Title: SRP19 (Signal recognition particle 19 kDa protein) in Oryza sativa

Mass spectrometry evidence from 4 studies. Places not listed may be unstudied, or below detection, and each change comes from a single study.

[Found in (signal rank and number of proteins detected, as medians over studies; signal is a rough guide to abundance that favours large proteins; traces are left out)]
* seed: #1500 of 6000 (1 study)
* leaf: #3200 of 6200 (3 studies, 1900 to 3600)

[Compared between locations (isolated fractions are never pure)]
* seed vs leaf, in Oryza sativa: 6× higher (n=3)